**Insoluble proteome of Hsf1-depleted, Msn2/Msn4-deleted versus control anchor-away yeast after 30 min at 42 °C**

Yeast lacking MSN2 and MSN4, with Hsf1 removed from the nucleus by rapamycin-induced anchor-away, and control anchor-away cells not given rapamycin were heated to 42 °C for 30 min. Hsf1 controls chaperone genes, and Msn2/4 control a broad stress and metabolic program. The insoluble fraction after ultracentrifugation was analysed.

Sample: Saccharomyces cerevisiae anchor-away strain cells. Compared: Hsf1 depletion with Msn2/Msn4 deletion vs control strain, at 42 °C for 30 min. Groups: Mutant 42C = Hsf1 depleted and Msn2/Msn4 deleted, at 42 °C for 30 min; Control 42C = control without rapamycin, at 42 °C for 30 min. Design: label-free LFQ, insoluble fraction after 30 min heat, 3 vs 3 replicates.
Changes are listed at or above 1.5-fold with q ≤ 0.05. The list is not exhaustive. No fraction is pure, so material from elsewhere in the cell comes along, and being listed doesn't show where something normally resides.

Of 3181 proteins compared, 96 were higher and 164 lower in “Mutant 42C” than in “Control 42C”.

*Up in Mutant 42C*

| gene | factor | same direction in |
| --- | --- | --- |
| PTP2 | 11-fold | 3/3 |
| GYP7 | 9.4-fold | 3/3 |
| CMK2 | 9.3-fold | 3/3 |
| GAT1 | 8-fold | 2/2 |
| HSP150 | 7.5-fold | 3/3 |
| CIT2 | 6.8-fold | 3/3 |
| DIA1 | 6.5-fold | 3/3 |
| CCW12 | 5.4-fold | 3/3 |
| YOR385W | 5-fold | 3/3 |
| GDB1 | 4.6-fold | 2/2 |
| PUT1 | 4.4-fold | 3/3 |
| PEX19 | 3.3-fold | 3/3 |
| SPE1 | 3.1-fold | 3/3 |
| CNA1 | 2.9-fold | 2/2 |
| MYO1 | 2.7-fold | 3/3 |
| PHO84 | 2.6-fold | 3/3 |
| ARO10 | 2.6-fold | 3/3 |
| PDH1 | 2.5-fold | 3/3 |
| DLD3 | 2.5-fold | 3/3 |
| LSM1 | 2.5-fold | 3/3 |
| SWA2 | 2.3-fold | 3/3 |
| MET6 | 2.2-fold | 3/3 |
| LEU1 | 2.2-fold | 3/3 |
| PNP1 | 2.1-fold | 3/3 |
| YLR179C | 2.1-fold | 3/3 |
| GSC2 | 2.1-fold | 3/3 |
| MLP1 | 2.1-fold | 3/3 |
| MUP1 | 2.1-fold | 3/3 |
| YAT2 | 2.1-fold | 3/3 |
| LTV1 | 2.1-fold | 3/3 |
| KCC4 | 2.1-fold | 3/3 |
| NDC80 | 2.1-fold | 3/3 |
| APL3 | 2.1-fold | 3/3 |
| EFB1 | 2-fold | 3/3 |
| ENT3 | 2-fold | 3/3 |
| SAP190 | 2-fold | 3/3 |
| CMD1 | 1.9-fold | 3/3 |
| MET17 | 1.9-fold | 3/3 |
| KIC1 | 1.9-fold | 3/3 |
| MLC1 | 1.9-fold | 3/3 |
| TRL1 | 1.9-fold | 3/3 |
| ARG4 | 1.9-fold | 3/3 |
| SCW10 | 1.9-fold | 3/3 |
| RNA1 | 1.9-fold | 3/3 |
| CRC1 | 1.8-fold | 3/3 |
| PSP2 | 1.8-fold | 3/3 |
| BAT1 | 1.8-fold | 3/3 |
| GUK1 | 1.8-fold | 3/3 |
| BEM4 | 1.8-fold | 3/3 |
| RCN2 | 1.8-fold | 3/3 |
| KIP3 | 1.8-fold | 3/3 |
| SED1 | 1.8-fold | 3/3 |
| COG8 | 1.8-fold | 3/3 |
| CCA1 | 1.8-fold | 3/3 |
| IMD2 | 1.8-fold | 3/3 |
| YGR117C | 1.8-fold | 3/3 |
| BUD6 | 1.8-fold | 3/3 |
| PRB1 | 1.8-fold | 3/3 |
| GCN20 | 1.7-fold | 3/3 |
| YEF3 | 1.7-fold | 3/3 |
| NPT1 | 1.7-fold | 3/3 |
| HMF1 | 1.7-fold | 3/3 |
| QRI1 | 1.7-fold | 3/3 |
| HEM13 | 1.7-fold | 3/3 |
| DUT1 | 1.7-fold | 3/3 |
| CKI1 | 1.7-fold | 3/3 |
| YPR1 | 1.7-fold | 3/3 |
| OAC1 | 1.7-fold | 3/3 |
| PHO13 | 1.7-fold | 3/3 |
| MRPL51 | 1.6-fold | 3/3 |
| TRP2 | 1.6-fold | 3/3 |
| ZNG1 | 1.6-fold | 3/3 |
| TEF4 | 1.6-fold | 3/3 |
| SIN4 | 1.6-fold | 3/3 |
| CRH1 | 1.6-fold | 3/3 |
| LSC2 | 1.6-fold | 3/3 |
| TIP41 | 1.6-fold | 3/3 |
| ECM25 | 1.6-fold | 3/3 |
| RDI1 | 1.6-fold | 3/3 |
| CYC8 | 1.6-fold | 3/3 |
| SPA2 | 1.6-fold | 3/3 |
| SER1 | 1.6-fold | 3/3 |
| EFM5 | 1.6-fold | 3/3 |
| KEL1 | 1.6-fold | 3/3 |
| THR4 | 1.6-fold | 3/3 |
| HIS7 | 1.5-fold | 3/3 |
| ARC1 | 1.5-fold | 3/3 |
| IMD3 | 1.5-fold | 3/3 |
| TOS1 | 1.5-fold | 3/3 |
| GLN1 | 1.5-fold | 3/3 |
| RAF1 | 1.5-fold | 3/3 |

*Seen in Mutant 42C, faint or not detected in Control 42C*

| gene | replicates detected |
| --- | --- |
| PIR1 | 3/3 |
| NCW2 | 3/3 |
| ARG82 | 3/3 |
| BDF2 | 3/3 |
| YER130C | 3/3 |

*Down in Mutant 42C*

| gene | factor | same direction in |
| --- | --- | --- |
| ALD3 | 890-fold | 3/3 |
| BTN2 | 820-fold | 2/2 |
| SSA4 | 520-fold | 3/3 |
| MSC1 | 83-fold | 3/3 |
| GAD1 | 62-fold | 3/3 |
| GSY2 | 47-fold | 3/3 |
| HXK1 | 41-fold | 3/3 |
| GPH1 | 36-fold | 2/2 |
| PGM2 | 33-fold | 3/3 |
| AIM17 | 32-fold | 3/3 |
| HSP42 | 22-fold | 3/3 |
| RTN2 | 22-fold | 3/3 |
| GLK1 | 18-fold | 3/3 |
| HSP104 | 17-fold | 3/3 |
| HSP78 | 17-fold | 3/3 |
| TPO4 | 16-fold | 2/2 |
| PNC1 | 15-fold | 3/3 |
| DCS2 | 14-fold | 3/3 |
| GRE3 | 8.1-fold | 3/3 |
| HSP26 | 7.2-fold | 3/3 |
| TDH1 | 6.6-fold | 3/3 |
| IMP3 | 6.5-fold | 3/3 |
| TPS1 | 6.4-fold | 3/3 |
| YGP1 | 6-fold | 3/3 |
| PIC2 | 5.9-fold | 3/3 |
| GOR1 | 5.7-fold | 3/3 |
| EMI2 | 5.6-fold | 2/2 |
| HSP82 | 5.3-fold | 3/3 |
| NTH1 | 5-fold | 3/3 |
| TPS2 | 4.4-fold | 3/3 |
| YDR391C | 4.4-fold | 2/2 |
| FRE4 | 3.8-fold | 3/3 |
| HXT7/HXT6 | 3.7-fold | 3/3 |
| BDH1 | 3.6-fold | 3/3 |
| ALD4 | 3.5-fold | 3/3 |
| HXT5 | 3.3-fold | 3/3 |
| FOX2 | 3.1-fold | 3/3 |
| UGA1 | 3-fold | 3/3 |
| PNS1 | 2.8-fold | 3/3 |
| DCS1 | 2.8-fold | 3/3 |
| SEN1 | 2.8-fold | 3/3 |
| YDL124W | 2.7-fold | 3/3 |
| NVJ1 | 2.7-fold | 3/3 |
| UGP1 | 2.6-fold | 3/3 |
| SSA1 | 2.5-fold | 3/3 |
| YJR085C | 2.4-fold | 2/2 |
| PRX1 | 2.4-fold | 3/3 |
| MHO1 | 2.3-fold | 3/3 |
| MCR1 | 2.3-fold | 3/3 |
| RTS3 | 2.2-fold | 3/3 |
| OM45 | 2.1-fold | 3/3 |
| PIN3 | 2.1-fold | 3/3 |
| FES1 | 2.1-fold | 3/3 |
| MBF1 | 2.1-fold | 3/3 |
| ATG20 | 2.1-fold | 3/3 |
| STI1 | 2.1-fold | 3/3 |
| TSL1 | 2.1-fold | 3/3 |
| CPR6 | 2.1-fold | 3/3 |
| YRO2 | 2.1-fold | 3/3 |
| AIM19 | 2-fold | 3/3 |
| APE1 | 2-fold | 3/3 |
| ZPR1 | 2-fold | 3/3 |
| ADH2 | 2-fold | 3/3 |
| UTP30 | 2-fold | 2/2 |
| CYB2 | 2-fold | 2/2 |
| SIS1 | 2-fold | 3/3 |
| LAS17 | 2-fold | 3/3 |
| GRX2 | 1.9-fold | 3/3 |
| HXT4 | 1.9-fold | 3/3 |
| TOA1 | 1.9-fold | 3/3 |
| REX4 | 1.9-fold | 3/3 |
| YLR177W | 1.9-fold | 3/3 |
| YDR381C-A | 1.9-fold | 3/3 |
| ENO1 | 1.8-fold | 3/3 |
| FCF1 | 1.8-fold | 3/3 |
| YGR130C | 1.8-fold | 3/3 |
| RQT4 | 1.8-fold | 3/3 |
| FUN14 | 1.8-fold | 3/3 |
| PTK2 | 1.8-fold | 3/3 |
| HSC82 | 1.8-fold | 3/3 |
| UTP11 | 1.8-fold | 3/3 |
| PNO1 | 1.8-fold | 3/3 |
| NOP4 | 1.7-fold | 3/3 |
| HMX1 | 1.7-fold | 3/3 |
| RPP1 | 1.7-fold | 3/3 |
| LSP1 | 1.7-fold | 3/3 |
| ARA1 | 1.7-fold | 3/3 |
| GPD1 | 1.7-fold | 3/3 |
| NOG2 | 1.7-fold | 3/3 |
| NCE102 | 1.7-fold | 3/3 |
| AHA1 | 1.7-fold | 3/3 |
| DBP2 | 1.7-fold | 3/3 |
| MSC3 | 1.7-fold | 3/3 |
| TMA16 | 1.7-fold | 3/3 |
| ERO1 | 1.7-fold | 3/3 |
| RRP9 | 1.7-fold | 3/3 |
| MDJ1 | 1.7-fold | 3/3 |
| TPS3 | 1.7-fold | 3/3 |
| MRT4 | 1.7-fold | 3/3 |
| TMA7 | 1.7-fold | 3/3 |
| PXR1 | 1.7-fold | 3/3 |
| NOP53 | 1.7-fold | 3/3 |
| NOP7 | 1.6-fold | 3/3 |
| YMR310C | 1.6-fold | 3/3 |
| UTP23 | 1.6-fold | 3/3 |
| RFS1 | 1.6-fold | 3/3 |
| BUD21 | 1.6-fold | 3/3 |
| ORM2 | 1.6-fold | 3/3 |
| CIC1 | 1.6-fold | 3/3 |
| ENP1 | 1.6-fold | 3/3 |
| NOG1 | 1.6-fold | 3/3 |
| POM33 | 1.6-fold | 3/3 |
| SAS10 | 1.6-fold | 3/3 |
| UTP6 | 1.6-fold | 3/3 |
| UTP21 | 1.6-fold | 3/3 |
| YGR250C | 1.6-fold | 3/3 |
| UTP10 | 1.6-fold | 3/3 |
| RLP24 | 1.6-fold | 3/3 |
| YMR315W | 1.6-fold | 3/3 |
| MPP10 | 1.6-fold | 3/3 |
| DBP3 | 1.6-fold | 3/3 |
| DIM1 | 1.6-fold | 3/3 |
| HXT1 | 1.6-fold | 3/3 |
| THO1 | 1.5-fold | 3/3 |
| RLP7 | 1.5-fold | 3/3 |
| HCA4 | 1.5-fold | 3/3 |
| YKL100C | 1.5-fold | 3/3 |
| UTP7 | 1.5-fold | 3/3 |
| HXT2 | 1.5-fold | 3/3 |
| KAR2 | 1.5-fold | 3/3 |
| NOP14 | 1.5-fold | 3/3 |
| UTP20 | 1.5-fold | 3/3 |
| RRP5 | 1.5-fold | 3/3 |
| NSA2 | 1.5-fold | 3/3 |
| YOP1 | 1.5-fold | 3/3 |
| SOF1 | 1.5-fold | 3/3 |
| CRP1 | 1.5-fold | 3/3 |
| CHA1 | 1.5-fold | 3/3 |
| EIS1 | 1.5-fold | 3/3 |
| EBP2 | 1.5-fold | 3/3 |
| KRI1 | 1.5-fold | 3/3 |
| FPR3 | 1.5-fold | 3/3 |
| BUD20 | 1.5-fold | 3/3 |
| RAS2 | 1.5-fold | 3/3 |
| SSE1 | 1.5-fold | 3/3 |
| UTP13 | 1.5-fold | 3/3 |
| SEC62 | 1.5-fold | 3/3 |

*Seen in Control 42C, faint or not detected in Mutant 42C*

| symbol | replicates detected |
| --- | --- |
| HSP30 | 3/3 |
| TMA10 | 3/3 |
| CTT1 | 3/3 |
| HSP12 | 3/3 |
| RTC3 | 3/3 |
| RGI1 | 3/3 |
| YNR034W-A | 3/3 |
| YNL194C | 3/3 |
| GLC3 | 3/3 |
| FMP48 | 3/3 |
| SOL4 | 3/3 |
| GCY1 | 3/3 |
| YMR196W | 3/3 |
| GSY1 | 3/3 |
| YKL091C | 3/3 |
| TNA1 | 3/3 |
| CIN5 | 3/3 |

Stress proteins are much lower in the mutant or not detected, including ALD3, BTN2, SSA4, HSP42, HSP104, HSP26, HSP12, HSP30 and CTT1, along with glycogen and trehalose enzymes. Proteins higher in the mutant include the kinase CMK2, the transcription factor GAT1, peroxisomal citrate synthase CIT2 and several cell wall proteins (HSP150, CCW12, PIR1).